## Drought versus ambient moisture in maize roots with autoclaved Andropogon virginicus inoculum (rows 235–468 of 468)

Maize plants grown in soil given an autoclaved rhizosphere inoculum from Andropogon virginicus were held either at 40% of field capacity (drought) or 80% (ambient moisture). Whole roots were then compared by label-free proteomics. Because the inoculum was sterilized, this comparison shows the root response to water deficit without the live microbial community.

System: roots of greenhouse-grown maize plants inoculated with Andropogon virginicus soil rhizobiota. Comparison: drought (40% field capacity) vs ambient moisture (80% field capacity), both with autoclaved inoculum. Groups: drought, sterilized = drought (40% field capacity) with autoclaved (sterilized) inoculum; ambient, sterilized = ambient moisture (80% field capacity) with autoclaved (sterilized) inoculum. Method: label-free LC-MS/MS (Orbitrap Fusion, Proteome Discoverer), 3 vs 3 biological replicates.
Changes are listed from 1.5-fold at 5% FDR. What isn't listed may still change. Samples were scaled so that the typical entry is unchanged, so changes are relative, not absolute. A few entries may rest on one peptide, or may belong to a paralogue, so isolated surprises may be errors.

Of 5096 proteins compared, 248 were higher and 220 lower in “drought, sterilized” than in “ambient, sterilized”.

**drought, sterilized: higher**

| id | name | fold | q |
| --- | --- | --- | --- |
| B6T6N9 | submitted name: CREG1 protein | 2.3x | 0.01 |
| B6TSH8 | submitted name: Chemocyanin | 2.3x | 0.02 |
| ZEAMMB73_Zm00001d028474 | Beta-galactosidase | 2.3x | 0.01 |
| C0PA83 | Protein-methionine-S-oxide reductase | 2.3x | 0.01 |
| B6SSF5 | submitted name: EF-Hand containing protein | 2.2x | 0.02 |
| A0A1X7YHF6 | submitted name: Uncharacterized protein | 2.2x | 0.02 |
| LOC100274612 | Uncharacterized protein | 2.2x | 0.02 |
| LOC100191982 | ATP-dependent 6-phosphofructokinase | 2.2x | 0.03 |
| LOC606475 | submitted name: RNA-binding protein cabeza | 2.2x | 0.04 |
| Zm00014a_008736 | Myb_DNA-bind_3 domain-containing protein | 2.2x | 0.02 |
| A0A3L6ED20 | submitted name: Uncharacterized protein | 2.2x | 0.04 |
| GLN2 | Glutamine synthetase | 2.2x | 0.01 |
| BABL_2 | submitted name: Chemocyanin | 2.2x | 0.02 |
| ZEAMMB73_Zm00001d044224 | Cysteine sulfinate desulfinase/cysteine desulfurase and related enzymes | 2.2x | 0.05 |
| B6T4Q5 | submitted name: Pro-resilin | 2.2x | 0.02 |
| Zm00014a_013734 | submitted name: Putative cysteine protease RD21B | 2.2x | 0.02 |
| Zm00014a_028749 | submitted name: Putative LRR receptor-like serine/threonine-protein kinase | 2.2x | 0.04 |
| ZEAMMB73_Zm00001d012391 | Delta-1-pyrroline-5-carboxylate synthase | 2.2x | 0.03 |
| LOC103634999 | submitted name: p-loop containing nucleoside triphosphate hydrolase superfamily protein | 2.1x | 0.02 |
| AMY1.1_2 | Alpha-amylase | 2.1x | 0.02 |
| GSTU1_0 | submitted name: Putative glutathione S-transferase GSTU1 | 2.1x | 0.01 |
| LOC542251 | submitted name: Dehydrin3 | 2.1x | 0.02 |
| ZEAMMB73_Zm00001d014614 | Xyloglucan endotransglucosylase/hydrolase | 2.1x | 0.01 |
| MBD11 | submitted name: Methyl-CpG-binding domain-containing protein 11 | 2.1x | 0.03 |
| FKBP42 | Peptidylprolyl isomerase | 2.1x | 0.02 |
| XIPI | submitted name: Xylanase inhibitor protein 1 | 2.1x | 0.05 |
| B6U8P6 | submitted name: ABA-responsive protein | 2.1x | 0.03 |
| LOC100193733 | Peroxidase | 2.1x | 0.02 |
| LOC103647708 | Aconitate hydratase | 2.1x | 0.04 |
| LOC103634611 | Phosphoglycerate mutase (2,3-diphosphoglycerate-independent) | 2.1x | 0.03 |
| HVA22_3 | HVA22-like protein | 2.1x | 0.01 |
| LOC100285151 | submitted name: Citrate transporter family protein | 2x | 0.02 |
| PER70 | Peroxidase 70 | 2x | 0.009 |
| B6SJ01 | Uncharacterized protein | 2x | 0.01 |
| At4g12130 | submitted name: Putative transferase | 2x | 0.01 |
| LOC100275140 | Uncharacterized protein | 2x | 0.008 |
| LOC542342 | 1,4-alpha-glucan branching enzyme | 2x | 0.02 |
| R40C1_1 | submitted name: Ricin B-like lectin R40C1 | 2x | 0.03 |
| B6TEW0 | submitted name: Lipid binding protein | 2x | 0.01 |
| ZEAMMB73_Zm00001d012068 | submitted name: Putative cystatin | 2x | 0.02 |
| Zm00014a_023645 | Glucosidase 2 subunit beta | 2x | 0.01 |
| ZEAMMB73_Zm00001d024325 | Protein-serine/threonine phosphatase | 2x | 0.03 |
| ZEAMMB73_Zm00001d026253 | submitted name: Calcium-transporting ATPase 9 plasma membrane-type | 2x | 0.04 |
| LOC100282431 | Peroxidase | 2x | 0.008 |
| A0A3L6GEM9 | Ferritin | 1.9x | 0.01 |
| SABP2_3 | submitted name: Salicylic acid-binding protein 2 | 1.9x | 0.02 |
| ZEAMMB73_Zm00001d039512 | Phosphotransferase | 1.9x | 0.01 |
| LOC100282849 | submitted name: Alanine aminotransferase5 | 1.9x | 0.01 |
| LOC107546759 | Peroxidase | 1.9x | 0.02 |
| DIR2 | Dirigent protein | 1.9x | 0.01 |
| LOC542104 | submitted name: Putative inactive receptor kinase | 1.9x | 0.05 |
| ZEAMMB73_Zm00001d028998 | submitted name: Hydroxyproline-rich glycoprotein family protein | 1.9x | 0.02 |
| LOC100191540 | submitted name: Glycine-rich protein | 1.9x | 0.02 |
| A0A3L6DDW1 | submitted name: Cortical cell-delineating protein | 1.9x | 0.03 |
| ZEAMMB73_Zm00001d013225 | submitted name: TIP41-like family protein | 1.9x | 0.01 |
| LOC100281181 | submitted name: Flavonoid 3-monooxygenase | 1.9x | 0.05 |
| ZEAMMB73_Zm00001d038851 | submitted name: Nucleosome assembly protein 1 | 1.8x | 0.03 |
| P30755 | Histone H2B.1 | 1.8x | 0.01 |
| ZEAMMB73_Zm00001d039221 | Nucleoside diphosphate kinase | 1.8x | 0.006 |
| At5g10770_0 | submitted name: Aspartyl protease family protein | 1.8x | 0.03 |
| LOC103636584 | submitted name: Methylesterase 3 | 1.8x | 0.02 |
| ZEAMMB73_Zm00001d045295 | submitted name: ACS-like protein | 1.8x | 0.01 |
| GAD1_2 | Glutamate decarboxylase | 1.8x | 0.01 |
| LOC100191824 | submitted name: Cupredoxin superfamily protein | 1.8x | 0.01 |
| Zm00014a_011293 | Glucan endo-1,3-beta-D-glucosidase | 1.8x | 0.05 |
| LOC100283485 | Proteasome subunit beta | 1.8x | 0.02 |
| B6SVK2 | Carbonic anhydrase | 1.8x | 0.02 |
| SRG1_4 | submitted name: Protein SRG1 | 1.8x | 0.01 |
| LOC100276763 | submitted name: CD2-binding protein-related | 1.8x | 0.04 |
| At5g44440_0 | submitted name: Berberine bridge enzyme-like 28 | 1.8x | 0.04 |
| Zm00014a_002212 | DLH domain-containing protein | 1.8x | 0.02 |
| Zm00014a_009604 | submitted name: HMG1/2-like protein | 1.8x | 0.03 |
| PAP2_6 | Purple acid phosphatase | 1.8x | 0.01 |
| ZEAMMB73_Zm00001d044979 | submitted name: Putative DUF1296 domain containing family protein | 1.8x | 0.05 |
| PPME1_0 | Protein phosphatase methylesterase 1 | 1.8x | 0.02 |
| C0HF24 | (S)-2-hydroxy-acid oxidase | 1.8x | 0.03 |
| LOC100280334 | H(+)-exporting diphosphatase | 1.8x | 0.02 |
| PHOS32_2 | submitted name: Universal stress protein PHOS32 | 1.8x | 0.04 |
| HMGIY2_2 | submitted name: HMG-Y-related protein A | 1.8x | 0.03 |
| kynB_0 | submitted name: Kynurenine formamidase | 1.8x | 0.04 |
| ZEAMMB73_Zm00001d045610 | Homogentisate 1,2-dioxygenase | 1.8x | 0.04 |
| LOC100501088 | submitted name: Lipase-like | 1.8x | 0.03 |
| A0A317YBN3 | submitted name: Chemocyanin | 1.8x | 0.02 |
| ZEAMMB73_Zm00001d031267 | submitted name: Aldolase-type TIM barrel family protein | 1.8x | 0.03 |
| LOC100285915 | submitted name: Fb14 | 1.7x | 0.03 |
| B6TR92 | Glutathione peroxidase | 1.7x | 0.03 |
| PER66 | Peroxidase | 1.7x | 0.01 |
| Smt2-1_1 | Methyltransferase | 1.7x | 0.04 |
| LOC100282900 | submitted name: Ras-related protein RABF1 | 1.7x | 0.03 |
| PYL8_0 | submitted name: Abscisic acid receptor PYL8 | 1.7x | 0.04 |
| LOC100284394 | Glutamate decarboxylase | 1.7x | 0.01 |
| B6T883 | Cysteine proteinase inhibitor | 1.7x | 0.03 |
| SUS4_1 | Sucrose synthase | 1.7x | 0.02 |
| ORP3C_2 | submitted name: Oxysterol-binding protein-related protein 3C | 1.7x | 0.04 |
| TSJT1_3 | submitted name: Stem-specific protein TSJT1 | 1.7x | 0.04 |
| LOC109942247 | submitted name: Plant intracellular Ras-group-related LRR protein 4 | 1.7x | 0.01 |
| A0A3L6F3I1 | submitted name: Succinate-semialdehyde dehydrogenase (Acetylating) | 1.7x | 0.02 |
| A0A3L6DKN8 | submitted name: Patellin-5 | 1.6x | 0.01 |
| ZEAMMB73_Zm00001d032422 | submitted name: Auxin-repressed 12.5 kDa protein | 1.6x | 0.04 |
| LOC100274292 | submitted name: Hydroxyproline-rich glycoprotein family protein | 1.6x | 0.01 |
| Zm00014a_025086 | 2Fe-2S ferredoxin-type domain-containing protein | 1.6x | 0.05 |
| USP | submitted name: Ethylene response protein | 1.6x | 0.04 |
| LOC100282747 | submitted name: IN2-1 protein | 1.6x | 0.01 |
| LOC100381602 | Nucleoside diphosphate kinase | 1.6x | 0.005 |
| LOC100217126 | submitted name: Transmembrane emp24 domain-containing protein 10 | 1.6x | 0.05 |
| A0A3L6ESZ1 | submitted name: Outer envelope pore protein 16-3, chloroplastic/mitochondrial | 1.6x | 0.03 |
| Zm00014a_015888 | GBF-interacting protein 1 N-terminal domain-containing protein | 1.6x | 0.03 |
| LOC100285512 | Cytochrome b561 and DOMON domain-containing protein | 1.6x | 0.02 |
| B6TPA7 | submitted name: Dihydroflavonol-4-reductase | 1.6x | 0.04 |
| LOC100273173 | Glucan endo-1,3-beta-D-glucosidase | 1.6x | 0.04 |
| LOC100284660 | submitted name: Cytosolic purine 5-nucleotidase | 1.6x | 0.01 |
| LOC100217251 | 30S ribosomal protein S8, chloroplastic | 1.6x | 0.03 |
| A0A3L6DRZ7 | submitted name: REF/SRPP-like protein | 1.6x | 0.02 |
| LOC100281927 | Trehalose-phosphatase | 1.6x | 0.02 |
| B6TNL1 | submitted name: Protein disulfide isomerase | 1.6x | 0.02 |
| Os04g0452000 | Protein-serine/threonine phosphatase | 1.6x | 0.02 |
| LOC542285 | submitted name: 14-3-3-like protein | 1.5x | 0.03 |
| LOC103629626 | NADH:ubiquinone reductase (non-electrogenic) | 1.5x | 0.03 |
| PRX112 | Peroxidase | 1.5x | 0.03 |
| LOC100216603 | submitted name: Thioredoxin-like 4 | 1.5x | 0.01 |
| LOC100283928 | submitted name: RNA-binding (RRM/RBD/RNP motifs) family protein | 1.5x | 0.02 |
| HMGB14_0 | submitted name: High mobility group B protein 14 | 1.5x | 0.05 |
| adh1 | submitted name: Alcohol dehydrogenase 1 | 1.5x | 0.03 |
| Zm00014a_044410 | Sialidase domain-containing protein | 1.5x | 0.03 |
| RTNLB2_0 | Reticulon-like protein | 1.5x | 0.01 |
| A0A3L6FK81 | submitted name: Putative glutathione S-transferase GSTU6 | 1.5x | 0.02 |
| VATP-P1_0 | V-type proton ATPase proteolipid subunit | 1.5x | 0.05 |
| SAPK7_1 | submitted name: Serine/threonine-protein kinase SAPK7 | 1.5x | 0.02 |
| ZEAMMB73_Zm00001d024379 | Xyloglucan endotransglucosylase/hydrolase | 1.5x | 0.04 |
| LOC100278121 | Mitochondrial ATP synthase 6 kDa subunit | 1.5x | 0.03 |
| LOC100283851 | submitted name: Mitochondrial import receptor subunit TOM7-1 | 1.5x | 0.02 |
| B6SN23 | submitted name: Negatively light-regulated protein | 1.5x | 0.04 |
| SPATA20 | submitted name: Spermatogenesis-associated protein 20 | 1.5x | 0.04 |
| LOC100280256 | submitted name: Ankyrin-1 | 1.5x | 0.04 |

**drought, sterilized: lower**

| gene or accession | protein | fold | q |
| --- | --- | --- | --- |
| HEBP2_1 | submitted name: Heme-binding protein 2 | 2x | 0.02 |
| ZEAMMB73_Zm00001d016797 | Transmembrane 9 superfamily member | 2x | 0.02 |
| CXE17_0 | submitted name: Putative carboxylesterase 17 | 2x | 0.04 |
| TUBA3 | Tubulin alpha-3 chain | 2x | 0.009 |
| B6UEQ5 | submitted name: Vacuolar sorting receptor 7 | 2x | 0.02 |
| ENO1_3 | Phosphopyruvate hydratase | 2x | 0.02 |
| 4CL | submitted name: 4-coumarate coenzyme A ligase | 2x | 0.02 |
| ZEAMMB73_Zm00001d025517 | submitted name: Small nuclear ribonucleoprotein LSM1 | 2x | 0.01 |
| Zm00014a_027506 | submitted name: Putative methyltransferase PMT26 | 2x | 0.01 |
| ZEAMMB73_Zm00001d044683 | Chalcone-flavonone isomerase family protein | 2x | 0.03 |
| ZEAMMB73_Zm00001d047548 | submitted name: 17.0 kDa class II heat shock protein | 2x | 0.04 |
| Zm00014a_002734 | H(+)-exporting diphosphatase | 2x | 0.02 |
| ZEAMMB73_Zm00001d043519 | submitted name: Peptidase M28 family protein | 2x | 0.04 |
| ZEAMMB73_Zm00001d033279 | submitted name: Leucine-rich repeat extensin-like protein 6 | 1.9x | 0.01 |
| ZEAMMB73_Zm00001d004543 | submitted name: Rhomboid-like protein 19 | 1.9x | 0.01 |
| B6U0B5 | submitted name: Leucine-rich repeat, plant specific | 1.9x | 0.04 |
| A0A3L6GEK5 | S-adenosylmethionine synthase | 1.9x | 0.01 |
| B6UEW2 | submitted name: Polyol transporter protein 4 | 1.9x | 0.02 |
| B4FN29 | Tubulin_C domain-containing protein | 1.9x | 0.04 |
| ENT1 | submitted name: Equilibrative nucleotide transporter 1 | 1.9x | 0.03 |
| LOC100281834 | submitted name: Metal-dependent phosphohydrolase | 1.9x | 0.04 |
| A0A3L6EH76 | Tubulin beta chain | 1.9x | 0.05 |
| B4FB06 | aminodeoxychorismate lyase | 1.9x | 0.03 |
| LOC100277914 | SLH domain-containing protein | 1.9x | 0.05 |
| ZEAMMB73_Zm00001d018628 | Dirigent protein | 1.9x | 0.02 |
| ZEAMMB73_Zm00001d021891 | Tubulin alpha chain | 1.9x | 0.03 |
| PGI1_1 | Glucose-6-phosphate isomerase | 1.9x | 0.01 |
| A0A3L6E5I1 | submitted name: Protein HEADING DATE 3A | 1.9x | 0.04 |
| LOC100285053 | submitted name: Phenazine biosynthesis PhzC/PhzF protein | 1.9x | 0.008 |
| LOC110017794 | Ribonucleoside-diphosphate reductase | 1.8x | 0.01 |
| KLCR1_1 | submitted name: Protein KINESIN LIGHT CHAIN-RELATED 1 | 1.8x | 0.02 |
| APRL1 | submitted name: Adenosine 5'-phosphosulfate reductase 1 | 1.8x | 0.02 |
| Zm00014a_032676 | Purple acid phosphatase | 1.8x | 0.03 |
| LOC100281411 | submitted name: Glycosyltransferase | 1.8x | 0.03 |
| LOC541780 | submitted name: Chaperone protein ClpB1 | 1.8x | 0.008 |
| MOT1_2 | submitted name: Molybdate transporter 1 | 1.8x | 0.02 |
| LOC100194138 | Coatomer subunit gamma | 1.8x | 0.03 |
| ZEAMMB73_Zm00001d049348 | ADP-ribosylation factor 1 | 1.8x | 0.01 |
| LOC100193342 | Transmembrane 9 superfamily member | 1.8x | 0.03 |
| ZEAMMB73_Zm00001d045154 | submitted name: Putative clathrin assembly protein | 1.8x | 0.04 |
| B6TXU0 | Patatin | 1.8x | 0.02 |
| LOC100284499 | Phospho-2-dehydro-3-deoxyheptonate aldolase | 1.8x | 0.03 |
| LOC100284372 | Nascent polypeptide-associated complex subunit beta | 1.8x | 0.01 |
| ZEAMMB73_Zm00001d031120 | submitted name: Cationic amino acid transporter 4 vacuolar | 1.8x | 0.03 |
| LOC100282222 | submitted name: Polyubiquitin 2 | 1.8x | 0.03 |
| LOC100283358 | submitted name: Phosphosulfolactate synthase-related protein | 1.8x | 0.01 |
| SUS1 | Sucrose synthase 2 | 1.8x | 0.02 |
| lim1 | submitted name: LIM transcription factor homolog | 1.8x | 0.05 |
| ZEAMMB73_Zm00001d038143 | submitted name: GDSL esterase/lipase | 1.8x | 0.02 |
| B6TS46 | submitted name: Sulfite oxidase | 1.8x | 0.01 |
| LOC103641916 | submitted name: p-loop containing nucleoside triphosphate hydrolase superfamily protein | 1.8x | 0.04 |
| CML13 | submitted name: Putative calcium-binding protein CML13 | 1.7x | 0.03 |
| LOC100276377 | Oxidoreductase family protein | 1.7x | 0.03 |
| ZEAMMB73_Zm00001d018567 | submitted name: Protein ELC-like | 1.7x | 0.03 |
| NBP | submitted name: Nucleic acid-binding protein | 1.7x | 0.02 |
| SAMS1_0 | S-adenosylmethionine synthase | 1.7x | 0.02 |
| A0A3L6DV06 | submitted name: 60S ribosomal protein L18-3 | 1.7x | 0.01 |
| BIG2 | submitted name: Brefeldin A-inhibited guanine nucleotide-exchange protein 2 | 1.7x | 0.04 |
| ZEAMMB73_Zm00001d039701 | submitted name: Alpha/beta-Hydrolases superfamily protein | 1.7x | 0.05 |
| B6TNY0 | submitted name: Aquaporin TIP2.1 | 1.7x | 0.03 |
| B6T7J7 | Serine hydroxymethyltransferase | 1.7x | 0.02 |
| LOC100284604 | Nicalin | 1.7x | 0.04 |
| A0A1D6DQG3 | Acetyl-coenzyme A synthetase | 1.7x | 0.03 |
| LOC100381648 | Transmembrane 9 superfamily member | 1.7x | 0.01 |
| A0A3L6DNM2 | submitted name: Farnesyl pyrophosphate synthase | 1.6x | 0.03 |
| B6ST82 | HMA domain-containing protein | 1.6x | 0.02 |
| tmem18_0 | Transmembrane protein 18 | 1.6x | 0.02 |
| ZEAMMB73_Zm00001d045379 | Coatomer subunit beta' | 1.6x | 0.04 |
| LOC103632922 | submitted name: Aspartyl protease AED1 | 1.6x | 0.03 |
| ZEAMMB73_Zm00001d046717 | submitted name: Brefeldin A-inhibited guanine nucleotide-exchange protein 1 | 1.6x | 0.04 |
| ZEAMMB73_Zm00001d013644 | 5-methyltetrahydropteroyltriglutamate--homocysteine S-methyltransferase | 1.6x | 0.03 |
| A0A3L6G594 | submitted name: Farnesylcysteine lyase | 1.6x | 0.01 |
| LOC100193447 | submitted name: UDP-glucuronic acid decarboxylase 5 | 1.6x | 0.04 |
| A0A3L6GC78 | submitted name: Uncharacterized protein sll0103 | 1.6x | 0.02 |
| EHD2 | submitted name: EH domain-containing protein 2 | 1.6x | 0.05 |
| CGTb | Glycosyltransferase | 1.6x | 0.04 |
| Os02g0778400_1 | UMP-CMP kinase | 1.6x | 0.05 |
| G6PGH2 | 6-phosphogluconate dehydrogenase, decarboxylating | 1.6x | 0.02 |
| ZEAMMB73_Zm00001d009657 | submitted name: 60S acidic ribosomal protein P2-5 | 1.6x | 0.02 |
| ZEAMMB73_Zm00001d047587 | Glucose-6-phosphate 1-dehydrogenase | 1.6x | 0.02 |
| ZEAMMB73_Zm00001d035037 | submitted name: Fructokinase-2 | 1.6x | 0.03 |
| LOC100282482 | Aspartate carbamoyltransferase | 1.6x | 0.05 |
| A0A3L6GBS0 | Peptidyl-prolyl cis-trans isomerase | 1.6x | 0.03 |
| ZEAMMB73_Zm00001d014898 | submitted name: Clathrin light chain 2 | 1.6x | 0.05 |
| LOC100273265 | submitted name: Calcium-dependent lipid-binding (CaLB domain) family protein | 1.6x | 0.03 |
| ZEAMMB73_Zm00001d024212 | Diacylglycerol kinase | 1.5x | 0.03 |
| LOC100193340 | Pyrophosphate--fructose 6-phosphate 1-phosphotransferase subunit alpha | 1.5x | 0.03 |
| ZEAMMB73_Zm00001d022622 | submitted name: 3-dehydroquinate synthase chloroplastic | 1.5x | 0.04 |
| PGDH1_1 | D-3-phosphoglycerate dehydrogenase | 1.5x | 0.005 |
| A0A317YA79 | Transmembrane 9 superfamily member | 1.5x | 0.04 |
| Zm00014a_034448 | submitted name: Putative ADP-ribosylation factor GTPase-activating protein AGD8 | 1.5x | 0.04 |
| B6SVL2 | ADP,ATP carrier protein | 1.5x | 0.02 |
| ZEAMMB73_Zm00001d027344 | Major facilitator superfamily domain-containing protein 5 | 1.5x | 0.01 |
| LOC103635582 | Mannosyl-glycoprotein endo-beta-N-acetylglucosaminidase | 1.5x | 0.02 |
| LOC100281179 | submitted name: Anthocyanin 5-aromatic acyltransferase | 1.5x | 0.02 |
| Zm00014a_001676 | submitted name: Putative LRR receptor-like serine/threonine-protein kinase | 1.5x | 0.05 |
| PFK3_0 | ATP-dependent 6-phosphofructokinase | 1.5x | 0.05 |
| Zm00014a_007252 | DCD domain-containing protein | 1.5x | 0.04 |
| Zm00014a_008106 | submitted name: Heterogeneous nuclear ribonucleoprotein 1 | 1.5x | 0.05 |
| A0A3L6D6J5 | submitted name: Protein RETICULATA-RELATED 1, chloroplastic | 1.5x | 0.04 |